== UBE2A (Ubiquitin conjugating enzyme E2 A), Gallus gallus ==

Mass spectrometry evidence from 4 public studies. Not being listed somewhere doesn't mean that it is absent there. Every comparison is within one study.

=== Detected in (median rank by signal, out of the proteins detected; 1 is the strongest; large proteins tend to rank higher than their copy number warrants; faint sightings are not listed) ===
• chondrogenic micromass culture  rank 3000 of 5900 (1 study)
• DT40 cells  rank 3400 of 6100 (1 study)
• brain  rank 3500 of 6300 (1 study)
• liver  rank 3500 of 5300 (1 study)